# Schizosaccharomyces pombe nog1 Probable nucleolar GTP-binding protein 1

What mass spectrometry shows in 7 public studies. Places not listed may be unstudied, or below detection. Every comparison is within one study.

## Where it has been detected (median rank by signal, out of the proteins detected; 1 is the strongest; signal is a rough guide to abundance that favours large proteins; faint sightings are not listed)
cultured cells; #450 of 2400 (4 studies, 360 to 890)

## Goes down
Schizosaccharomyces pombe whole-cell lysates | phosphate-free medium for 4 h vs before starvation | 2-fold
Schizosaccharomyces pombe whole-cell lysates | phosphate-free medium for 8 h vs before starvation | 4.1-fold
Schizosaccharomyces pombe whole-cell lysates | phosphate-free medium for 12 h vs before starvation | 4.1-fold
Schizosaccharomyces pombe whole-cell lysates | phosphate-free medium for 24 h vs before starvation | 4.4-fold
culture medium of Schizosaccharomyces pombe cells grown in defined synthetic medium for 12 h | phosphate starvation for 12 h vs phosphate-replete medium | 1.7-fold (n=3)

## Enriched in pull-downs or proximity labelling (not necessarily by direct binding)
anti-GFP pull-downs from fission yeast cells | Hap2-GFP pull-down vs untagged control | 17-fold (n=3)